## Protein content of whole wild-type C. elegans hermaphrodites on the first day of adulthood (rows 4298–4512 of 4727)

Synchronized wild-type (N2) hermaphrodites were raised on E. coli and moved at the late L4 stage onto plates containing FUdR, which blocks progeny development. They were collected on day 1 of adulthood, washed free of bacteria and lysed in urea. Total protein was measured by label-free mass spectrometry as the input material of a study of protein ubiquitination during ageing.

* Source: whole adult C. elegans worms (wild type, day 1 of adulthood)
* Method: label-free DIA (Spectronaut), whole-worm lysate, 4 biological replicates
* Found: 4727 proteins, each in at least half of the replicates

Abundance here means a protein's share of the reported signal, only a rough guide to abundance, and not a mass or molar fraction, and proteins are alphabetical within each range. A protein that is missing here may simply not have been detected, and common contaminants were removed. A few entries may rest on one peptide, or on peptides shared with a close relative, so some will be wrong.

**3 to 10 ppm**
* acbp-5 – Acyl-Coenzyme A Binding Protein [Q9XVJ0]
* acs-7 – Acyl-CoA synthetase 7 [Q17577]
* air-2 – Aurora/IPL1-related protein kinase 2 [O01427]
* aph-2 – Nicastrin [Q23316]
* asah-2 – Probable acid ceramidase [Q09551]
* aspm-1 – Calponin-homology (CH) domain-containing protein [O17666]
* B0261.7 – Zf-tcix domain-containing protein [O01442]
* B0272.4 – Uncharacterized protein B0272.4 [P41942]
* B0303.14 – Uncharacterized protein B0303.14 [P34263]
* B0310.1 – Uncharacterized protein B0310.1 [Q10937]
* B0403.3 – Uncharacterized protein B0403.3 [Q11077]
* B0464.6 – Uncharacterized protein B0464.6 [Q03564]
* bath-4 – BTB and MATH domain containing [O44815]
* brf-1 – BRF (Transcription factor) homolog [A0A131MBG0]
* C03C11.1 – Collagen triple helix repeat protein [Q9XVT6]
* C04F12.1 – Piwi domain-containing protein [Q9XVF1]
* C04F5.8 – tRNA (guanine(46)-N(7))-methyltransferase [Q9GZD0]
* C04H5.7 – Toxin [A5Z2V2]
* C09F9.2 – EGF-like domain-containing protein [O62055]
* C13B4.1 – DOMON domain-containing protein [A5Z2V3]
* C15B12.8 – sarcosine oxidasee (formaldehyde-forming) [Q8WSW2]
* C16A3.6 – Protein MAK16 homolog [Q18035]
* C17H12.2 – Mab-21 domain-containing protein [O45086]
* C18E3.5 – WD_REPEATS_REGION domain-containing protein [O02097]
* C18H7.1 – VWFA domain-containing protein [Q9GZF5]
* C25F9.4 – SNF2 N-terminal domain-containing protein [O62078]
* C25H3.8 – Uncharacterized protein [Q18183]
* C26G2.2 – Hyphal_reg_CWP domain-containing protein [A0A1N7SYU2]
* C27H5.2 – TAR DNA-binding protein 43 N-terminal domain-containing protein [H2KZ24]
* C30H6.9 – Altered inheritance of mitochondria protein 36, mitochondrial [Q9XVR5]
* C33A12.19 – Neuropeptide-Like Protein [Q86D15]
* C33A12.4 – TFIP11 [Q18358]
* C46F11.4 – RNA helicase [Q93382]
* C50B6.7 – Alpha-amylase [P91982]
* calu-2 – CALUmenin (Calcium-binding protein) homolog [Q9TYS8]
* ceh-38 – Homeobox protein ceh-38 [Q19720]
* CELE_D1007.5 – TMEM (Human TransMEMbrane protein) homolog [O01870]
* CELE_D1086.17 – TransThyretin-Related family domain [A4UVL1]
* CELE_DY3.8 – SWEET sugar transporter [G5EGC1]
* CELE_E03H12.7 – Uncharacterized protein [O02129]
* CELE_F01G4.4 – CNH domain-containing protein [I2HAE5]
* CELE_F02C12.1 – ZZ-type domain-containing protein [Q19107]
* CELE_F07F6.8 – Apolipoprotein L3-like [Q8WQF7]
* CELE_F10G8.9 – beta-ketoacyl-[acyl-carrier-protein] synthase I [Q6A1T5]
* CELE_F11E6.7 – CID domain-containing protein [Q9XVR0]
* CELE_F13E9.11 – Transmembrane protein [K8ERZ3]
* CELE_F14D7.12 – ACB domain-containing protein [A4UVK9]
* CELE_F14F9.4 – IBR domain-containing protein [Q9GUC8]
* CELE_F17C8.3 – F-box domain-containing protein [Q19527]
* CELE_F18H3.4 – Lebercilin domain-containing protein [Q19580]
* CELE_F26A3.1 – Lipid droplet-associated hydrolase [Q93595]
* CELE_F42A6.6 – Hikeshi-like domain-containing protein [K8ERU5]
* CELE_F42F12.3 – 3-oxo-5alpha-steroid 4-dehydrogenase (NADP(+)) [Q20344]
* CELE_F45D3.4 – Uncharacterized protein [Q20420]
* CELE_F48E8.2 – E2F-associated phosphoprotein [Q09395]
* CELE_F53F4.14 – Replication stress response regulator SDE2 [G5EC45]
* CELE_F54A3.2 – TOG domain-containing protein [Q9N4J7]
* CELE_F56C9.8 – Secreted protein [Q20866]
* CELE_F57B10.8 – Activator of basal transcription 1 [O44734]
* CELE_F58F9.3 – S1 motif domain-containing protein [H2KZC6]
* CELE_K01A2.5 – AB hydrolase-1 domain-containing protein [Q9TZ58]
* CELE_R02F11.3 – Cation efflux protein cytoplasmic domain-containing protein [H2KZ89]
* CELE_R11H6.2 – Serine incorporator [O45719]
* CELE_T01C3.2 – Transcription and mRNA export factor ENY2 [Q22056]
* CELE_T02B5.3 – Carboxylic ester hydrolase [P92016]
* CELE_T05E12.3 – BTB domain-containing protein [Q9XUR6]
* CELE_T05F1.2 – F-box associated domain-containing protein [Q9XUR4]
* CELE_T10B11.6 – Transmembrane protein 53 [Q9TZH8]
* CELE_T12A2.1 – Uncharacterized protein [Q22419]
* CELE_T13G4.4 – Hcy-binding domain-containing protein [Q966F6]
* CELE_T16G1.4 – CHK kinase-like domain-containing protein [Q9XUP7]
* CELE_T16G12.4 – Transmembrane protein [Q22527]
* CELE_T20B3.1 – Choline/carnitine acyltransferase domain-containing protein [Q9XUN8]
* CELE_T21B6.3 – Apple domain-containing protein [Q22631]
* CELE_T24A6.20 – YitH/HolE acetyltransferase (GNAT) domain-containing protein [Q965J1]
* CELE_T24G10.2 – DM2 domain-containing protein [Q22749]
* CELE_T25G3.1 – DUF4604 domain-containing protein [Q22790]
* CELE_T28D6.3 – Cystatin domain-containing protein [O18156]
* CELE_VC5.2 – Laminin EGF-like domain-containing protein [Q9TYU4]
* CELE_W01G7.4 – Probable RNA polymerase II nuclear localization protein SLC7A6OS [Q9XVH5]
* CELE_W04B5.5 – non-specific serine/threonine protein kinase [Q9UA62]
* CELE_W06G6.15 – Serpentine Receptor, class I [A4UVL9]
* CELE_Y119D3B.13 – DUF19 domain-containing protein [Q95Y74]
* CELE_Y34B4A.5 – DUF19 domain-containing protein [Q95Y27]
* CELE_Y38C1AA.1 – Phospholipid/glycerol acyltransferase domain-containing protein [H2KZW7]
* CELE_Y39B6A.1 – Histidine-rich glycoprotein-like [Q9NES7]
* CELE_Y43F8B.11 – T20D4.11-like domain-containing protein [Q9XWY1]
* CELE_Y47A7.2 – Venom polypeptide [Q9BKR3]
* CELE_Y47D3A.13 – DUF4349 domain-containing protein [Q9U2C8]
* CELE_Y50D4C.3 – Survival of motor neuron-related-splicing factor 30 [Q965Q9]
* CELE_Y53F4B.3 – Transcription factor CBF/NF-Y/archaeal histone domain-containing protein [Q9NAC5]
* CELE_Y53G8AR.8 – ATP synthase subunit s-like protein [Q9N3G1]
* CELE_Y53G8B.2 – Acyltransferase [Q9N4S3]
* CELE_Y54G11A.4 – Tetratricopeptide repeat protein 38 [Q9XW02]
* CELE_Y57G11C.9 – RRM domain-containing protein [Q9U202]
* CELE_Y62E10A.23 – Mediator complex subunit 9 [D5SGZ9]
* CELE_Y71F9AR.4 – BON domain-containing protein [A4UZ35]
* CELE_Y71H2AM.9 – Proton-coupled zinc antiporter SLC30A9, mitochondrial [Q3V5J4]
* CELE_Y71H2B.5 – Aminotran_5 domain-containing protein [Q9N4F1]
* CELE_Y7A9A.1 – Gamma-glutamyltranspeptidase 1 [O18256]
* CELE_Y80D3A.9 – DUF833-domain-containing protein [Q9U1Q8]
* CELE_Y94H6A.12 – peptidyl-tRNA hydrolase [A7WK43]
* CELE_ZK1248.11 – E3 SUMO-protein ligase NSE2 [Q23420]
* chaf-1 – CHromatin Assembly Factor [Q9U380]
* clec-4 – C-type LECtin [Q9NAK5]
* clec-49 – C-type LECtin [Q9XUL6]
* clec-51 – C-type LECtin [Q17450]
* clec-80 – C-type LECtin [Q95XX5]
* clh-6 – Chloride channel protein [G5EC75]
* cnt-1 – Arf-GAP with ANK repeat and PH domain-containing protein cnt-1 [Q9XXH8]
* cogc-4 – Conserved oligomeric Golgi complex subunit 4 [Q95XZ0]
* cogc-8 – Conserved oligomeric Golgi complex subunit 8 [O44502]
* crml-1 – CARMIL (Capping, ARp2/3, Myosin I Linker protein) homolog [Q21301]
* cyld-1 – CYLinDromatosis (Human disease gene) homolog [H2L265]
* cyp-33c8 – CYtochrome P450 family [O02641]
* dcr-1 – Endoribonuclease dcr-1 [P34529]
* ddl-3 – Daf-16-Dependent Longevity (WT but not daf-16 lifespan increased) [Q7K742]
* dnc-4 – DyNactin Complex component [Q18194]
* dnj-27 – DNaJ domain (Prokaryotic heat shock protein) [Q9XWE1]
* dpff-1 – Zinc finger protein dpff-1 [Q09477]
* dpy-28 – Condensin complex subunit 1 [Q9U2M1]
* dve-1 – Homeobox protein dve-1 [Q86MI0]
* dys-1 – Dystrophin-1 [Q9TW65]
* efl-1 – E2F-like (Mammalian transcription factor) [G5EF11]
* efr-3 – Protein EFR3 homolog [Q09263]
* exos-8 – EXOSome (Multiexonuclease complex) component [Q95QG7]
* F13H10.3 – Sodium-coupled neutral amino acid transporter 9 homolog [Q19425]
* faah-1 – Fatty acid amide hydrolase 1 [Q17449]
* farl-11 – FAR (Factor ARrest) Like [A0A1D3PCL0]
* fbxa-101 – F-box A protein [G5EDX9]
* fbxa-64 – F-box A protein [P91522]
* fmo-4 – Flavin-containing monooxygenase [G5EDG8]
* glo-1 – Gut granule LOss [G5EBF0]
* glo-2 – Biogenesis of lysosome-related organelles complex 1 subunit 6 [O01822]
* golg-5 – Golgin-84 [P90970]
* gst-16 – Glutathione S-Transferase [Q93698]
* gst-29 – Glutathione S-Transferase [Q9NAB1]
* gtf-2H5 – General transcription and DNA repair factor IIH subunit TFB5 [Q9N390]
* haf-7 – HAlF transporter (PGP related) [Q9U275]
* ham-3 – SWI/SNF chromatin-remodeling accessory subunit 1 [Q09646]
* him-10 – Kinetochore protein Nuf2 homolog [Q21952]
* hmit-1.2 – Proton myo-inositol cotransporter hmit-1.2 [Q9XXQ9]
* imp-3 – IntraMembrane Protease (IMPAS) family [A0A0K3AUD2]
* impk-1 – Kinase [O62519]
* inx-2 – Innexin-2 [Q9U3K5]
* irg-1 – Protein irg-1 [O16327]
* irg-5 – Infection Response protein [O02357]
* kup-1 – Protein kup-1 [P34705]
* lea-1 – Plant Late Embryo Abundant (LEA) related [F5GUH5]
* let-49 – Mediator of RNA polymerase II transcription subunit 7 [Q95Q17]
* lipl-1 – Lipase lipl-1 [Q93789]
* lpr-3 – LiPocalin-Related protein [G5EEA2]
* lsy-27 – Zinc finger protein lsy-27 [O45526]
* mbd-2 – Methyl-CpG BinDing protein [G5ECR1]
* mlcd-1 – MaLonyl CoA Decarboxylase [Q20048]
* mltn-9 – MLt-TeN (Mlt-10) related [O45381]
* mnp-1 – Matrix non-peptidase homolog 1 [P46557]
* mpst-6 – MercaptoPyruvate SulfurTransferase homolog [G5ECA0]
* mrp-4 – Multidrug resistance-associated protein 1 [G5EFP3]
* mut-16 – MUTator [O62011]
* ncx-3 – Na/Ca eXchangers [G5ECW0]
* ndc-80 – Kinetochore protein ndc-80 [Q17635]
* nhr-86 – Nuclear hormone receptor family member nhr-86 [Q965W2]
* oac-59 – O-ACyltransferase homolog [A3QMB6]
* pak-1 – Serine/threonine-protein kinase pak-1 [Q17850]
* pamn-1 – Probable peptidyl-glycine alpha-amidating monooxygenase pamn-1 [P83388]
* pap-1 – Poly-A Polymerase [Q9U2P3]
* pcm-1 – Protein-L-isoaspartate O-methyltransferase [Q27873]
* pept-2 – Peptide transporter family 2 [Q17758]
* perm-3 – ER membrane protein complex subunit 4 [Q9N4N3]
* pes-23 – Patterned Expression Site [Q19442]
* phf-10 – PHd Finger family [Q2A949]
* pir-1 – RNA/RNP complex-1-interacting phosphatase homolog [Q22707]
* pld-1 – PhosphoLipase D [G5EDU3]
* ppt-1 – Palmitoyl-protein thioesterase 1 [Q20390]
* pqn-41 – Polyglutamine-repeat protein pqn-41 [C7IVR4]
* pri-2 – DNA primase large subunit [O02334]
* R04B3.2 – Putative N(4)-(beta-N-acetylglucosaminyl)-L-asparaginase [Q21697]
* rfip-1 – Rab-11 Family Interacting-Protein [Q20813]
* riok-3 – Serine/threonine-protein kinase RIO3 [P34649]
* rme-2 – Receptor Mediated Endocytosis [O44191]
* rsd-6 – Tudor domain-containing protein [Q19491]
* sfxn-2 – Sideroflexin [Q09972]
* sgn-1 – SarcoGlycaN [Q19185]
* skr-10 – Skp1-related protein [G5EG39]
* spin-4 – SPINster (Drosophila lysosomal permease) homolog [Q9NEW5]
* sqv-1 – SQuashed Vulva [G5EF65]
* sqv-3 – Xylosylprotein 4-beta-galactosyltransferase [P34548]
* srdf-3 – Polyprenal reductase [Q17428]
* srr-4 – Serpentine Receptor, class R [H2KYR4]
* stip-1 – Septin and tuftelin-interacting protein 1 homolog [Q17784]
* sun-1 – Sun domain-containing protein 1 [Q20924]
* swan-2 – Seven WD repeats, AN11 family [Q93759]
* swsn-7 – SWI/SNF chromatin remodeling complex subunit swsn-7 [Q09441]
* T01G9.2 – PHAF1 protein T01G9.2 [P34692]
* tat-1 – Phospholipid-transporting ATPase tat-1 [Q9U280]
* tbc-17 – TBC (Tre-2/Bub2/Cdc16) domain family [Q7K711]
* tes-1 – TEStin (Human testis-derived transcript) homolog [Q17525]
* tmem-135 – Transmembrane protein 135 homolog [Q95QD1]
* tra-3 – Calpain-5 [Q22036]
* trpp-1 – TRansport Protein Particle [B1GRL5]
* ttc-7 – TeTratriCopeptide repeat domain protein related [H2KYB6]
* ttr-10 – TransThyretin-Related family domain [O01517]
* ulp-1 – Sentrin-specific protease [Q09353]
* usp-48 – Ubiquitin carboxyl-terminal hydrolase usp-48 [G5ECC7]
* vars-1 – Valyl Amino-acyl tRNA Synthetase [Q23360]
* ver-3 – Tyrosine-protein kinase receptor ver-3 [Q21038]
* vms-1 – tRNA endonuclease vms-1 [P34511]
* vps-16 – Vacuolar protein sorting-associated protein 16 homolog [Q11182]
* wnk-1 – Serine/threonine-protein kinase WNK [X5M5N0]
* Y39A1A.21 – ATP synthase subunit C lysine N-methyltransferase [Q9XX11]
* Y67D2.5 – N-acetyltransferase 9-like protein [Q9BKR0]
* ZC373.5 – Probable methylthioribulose-1-phosphate dehydratase [Q23261]
* ZK688.5 – Uncharacterized protein ZK688.5 [P34675]
* ztf-4 – Zinc finger putative Transcription Factor family [Q9TZI2]